# Oryza sativa CPK20 – Calcium-dependent protein kinase 20

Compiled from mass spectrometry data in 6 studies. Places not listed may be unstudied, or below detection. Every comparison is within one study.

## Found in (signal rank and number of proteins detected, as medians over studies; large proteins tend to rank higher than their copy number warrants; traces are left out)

- leaf (Oryza sativa with Magnaporthe oryzae) — #630 of 2300 (1 study)
- shoot — #1700 of 4300 (1 study)
- leaf — #2100 of 6200 (5 studies, 860 to 3000)
- shoot (Oryza sativa with Rhizoctonia solani) — #1800 of 4300 (1 study)

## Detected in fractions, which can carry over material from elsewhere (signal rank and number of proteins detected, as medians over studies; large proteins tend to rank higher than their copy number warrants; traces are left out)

- shoot, extracellular vesicles (Oryza sativa with Rhizoctonia solani) — #380 of 3300 (1 study)
- shoot, extracellular vesicles — #540 of 3900 (1 study)